**Pseudomonas aeruginosa 3-dehydroquinate synthase (aroB)**

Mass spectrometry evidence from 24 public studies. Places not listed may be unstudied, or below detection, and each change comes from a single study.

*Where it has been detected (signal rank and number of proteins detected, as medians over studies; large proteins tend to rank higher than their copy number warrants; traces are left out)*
cultured cells (Pseudomonas aeruginosa with Pseudomonas phage phiKZ); no. 600 of 3000 (2 studies, 460 to 750)
pellicle biofilm; no. 510 of 1800 (1 study)
cultured cells; no. 660 of 2600 (20 studies, middle half 570 to 880)
cultured cells (Pseudomonas aeruginosa with Pseudomonas phage WCHPA-P1); no. 1100 of 3400 (1 study)
intracellular in epithelial cells (Pseudomonas aeruginosa with Homo sapiens); no. 1700 of 4200 (1 study)

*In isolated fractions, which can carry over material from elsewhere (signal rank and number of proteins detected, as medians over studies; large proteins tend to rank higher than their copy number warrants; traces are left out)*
cultured cells, soluble fraction; no. 520 of 2200 (1 study)
cultured cells, membranes; no. 900 of 3600 (1 study)

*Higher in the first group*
10 µM calprotectin vs untreated — Pseudomonas aeruginosa PA14 cells grown in metal-replete chemically defined medium — 1.6× (n=5)
nutrient-replete growth vs 48 h nitrogen starvation — Pseudomonas aeruginosa UCBPP-PA14 cells in MOPS minimal medium — 2.1× (n=4)